**Proteome of resected HPV-negative human oral squamous cell carcinomas of the tongue and floor of mouth [1-414 of 4557]**

Surgical resection specimens of HPV-negative oral squamous cell carcinoma from the tongue and floor of mouth, taken from patients before any treatment, were profiled by label-free mass spectrometry. The cohort includes tumours with and without tumour budding, meaning small clusters of up to a few cancer cells detached at the invasive front, a feature linked to poorer prognosis and lymph node spread. Both groups are combined here to describe the tumour tissue as a whole.

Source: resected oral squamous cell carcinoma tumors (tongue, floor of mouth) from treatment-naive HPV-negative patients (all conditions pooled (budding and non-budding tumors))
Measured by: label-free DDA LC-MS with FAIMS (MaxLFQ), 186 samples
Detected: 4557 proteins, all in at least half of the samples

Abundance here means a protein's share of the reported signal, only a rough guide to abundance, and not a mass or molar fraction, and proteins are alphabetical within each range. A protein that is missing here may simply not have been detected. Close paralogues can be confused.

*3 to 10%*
ACTB; H2AC18; H2BC12; HBB; KRT14; KRT5.

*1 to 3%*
ACTA1; ALB; H4C1; HBA1; KRT6A; VIM.

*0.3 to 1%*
ANXA2; CCT4; COL1A1; COL1A2; COL4A2; COL6A3; EEF1A1; ENO1; FABP5; GAPDH; GSTP1; H1-2; H3-7; HSP90AB1; HSPA8; HSPB1; IGHG1; IGKC; KRT10; KRT13; KRT16; KRT17; KRT6B; PKM; PPIA; S100A9; SFN.
TPM4; TUBA1C; TUBA4A; TUBB.

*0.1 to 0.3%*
ACTN4; ALDOA; ANXA1; ANXA5; APOA1; ATP5F1A; ATP5F1B; CALM1; CALML3; CFL1; CHD7; COL6A1; COL6A2; DSP; EEF2; FBN1; FGA; FGB; FGG; FLNA; GPD1L; H1-5.
H2AC25; H2BC20P; H3-3A; HNRNPA1; HNRNPA2B1; HNRNPD; HNRNPK; HNRNPU; HSP90B1; HSPA1A; HSPA5; IGHA1; IGHG3; IGLC3; IGLL5; KRT1; KRT19; KRT7; LDHA; LGALS7; LMNA; LUM.
MSN; MYH9; MYL12B; MYL6; PDIA3; PFN1; PGAM1; PGK1; POTEKP; PPIB; PRDX1; PSMA1; RPL13; RPL18; RPL24; RPL4; RPL7; RPL7A; RPS18; RPS20; RPS25; RPS27A.
RPS28; RPS4X; S100A8; SERPINH1; SRSF7; TAGLN2; TKT; TPI1; TUBB4B; YWHAZ.

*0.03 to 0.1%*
A2M; ACACA; ACO2; ACTBL2; ACTG2; ACTN1; AHCY; AHNAK; ALDOC; ALYREF; ANXA6; ANXA8L1; ARF3; ARHGDIA; ARPC3; ARPC4; BGN; C3; C4B; CALD1; CALR; CANX; CAPG; CAPN1; CAPZA1; CAPZB; CBR1; CCAR1; CCT3; CCT6A.
CCT8; CD44; CKAP4; CLIC1; CLTC; CNDP2; COL12A1; COL3A1; CORO1A; CSRP1; CSTB; CTNND1; CTPS1; CTSD; CTSG; CYB5R3; CYCS; DCN; DDOST; DDX17; DDX39B; DDX5; DEFA1; DES; DHX9; DPYSL3; DSG3; EEF1D; EEF1G; EIF4A1.
EIF4H; EIF5A; EZR; FAU; FBLN1; FKBP1A; FLNB; FN1; FSCN1; FTL; FUS; GANAB; GDI2; GET3; GNAI2; GOT2; GPI; GSN; H1-0; H1-3; H1-4; H2AZ1; H2BC1; HBD; HLA-A; HLA-B; HMGA1; HMGB1; HNRNPA3; HNRNPAB.
HNRNPC; HNRNPH1; HNRNPM; HP; HP1BP3; HPX; HSP90AA1; HSPA9; HSPD1; HSPE1; IDH2; IGHG2; IGHM; IGKV3-20; IGKV3-7; IQGAP1; ITGB1; ITGB2; ITGB4; ITPR3; JUP; KRT15; KRT2; KRT36; KRT4; KRT6C; KRT78; KRT8; LAMP2; LAP3.
LASP1; LCP1; LDHB; LGALS1; LGALS3; LMNB1; LYZ; MACROH2A1; MB; MDH1; MDH2; MIF; MPO; MYH1; MYH11; MYH2; MYH3; MYH7; NAMPT; NCL; NDRG1; NME2; NONO; NPM1; ORM1; P4HB; PA2G4; PABPC1; PAPOLA; PCBP1.
PCBP2; PDIA4; PDIA6; PDLIM1; PDLIM4; PGD; PHB2; PKP1; PLEC; PLS3; POLE2; POSTN; PRDX2; PRDX5; PRDX6; PRELP; PSME1; RAB1A; RAB7A; RAC1; RAN; RANBP1; RBM3; RBMX; RHOA; RNASE3; RPL10A; RPL11; RPL12; RPL13A.
RPL14; RPL15; RPL17; RPL19; RPL21; RPL22; RPL23; RPL23A; RPL26; RPL27; RPL27A; RPL29; RPL3; RPL30; RPL31; RPL34; RPL35; RPL35A; RPL36; RPL38; RPL39; RPL5; RPL6; RPL8; RPLP0; RPLP2; RPN1; RPS10; RPS11; RPS13.
RPS14; RPS15A; RPS16; RPS17; RPS19; RPS2; RPS23; RPS26; RPS27; RPS29; RPS3; RPS3A; RPS5; RPS6; RPS8; RPS9; RPSA; RRBP1; RTCB; RTN4; S100A10; S100A4; S100A6; SEPTIN11; SERBP1; SERPINA1; SERPINB1; SERPINB5; SET; SFPQ.
SLC25A3; SLC25A5; SLC2A1; SND1; SNRPB; SPRR1A; SPTAN1; SRSF1; SRSF2; SRSF3; SRSF5; STAT1; STIP1; STMN1; SUB1; SUMO2; SYNCRIP; TAGLN; TALDO1; TARS3; TF; TGFBI; TLN1; TMEM109; TMSB4X; TNC; TPM2; TPM3; TPP1; TPT1.
TRIM29; TTN; TUBB2B; TUBB6; TUFM; TXN; TXNDC5; TYMP; UBA1; UBA2; UBE2L3; UQCRC2; VCP; VDAC1; VTN; WARS1; WDR1; XRCC6; YBX1; YWHAB; YWHAE; YWHAG; YWHAH; YWHAQ; ZNHIT2.

Squamous epithelial keratins (KRT14, KRT5, KRT6A, KRT17, KRT16) lead the list alongside histones and actin, as expected for a stratified epithelial carcinoma. Hemoglobin, albumin, fibrinogen and immunoglobulins reflect blood and plasma in the resected tissue, while collagens and vimentin come from tumour stroma. Skeletal muscle actin (ACTA1) likely comes from tongue muscle invaded by or adjacent to the tumour. The percentages are shares of total protein intensity, not absolute amounts. The 186 replicates are repeat measurements from 104 patients, so they are not independent samples.